# Oryza sativa Os10g0511400 protein (Os10g0511400)

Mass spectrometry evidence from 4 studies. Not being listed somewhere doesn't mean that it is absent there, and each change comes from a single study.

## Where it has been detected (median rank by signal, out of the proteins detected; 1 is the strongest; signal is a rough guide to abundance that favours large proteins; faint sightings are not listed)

* leaf [no. 700 of 7800 (3 studies, 380 to 2900)]
* seed [no. 740 of 6000 (1 study)]
* seedling [no. 680 of 4200 (1 study)]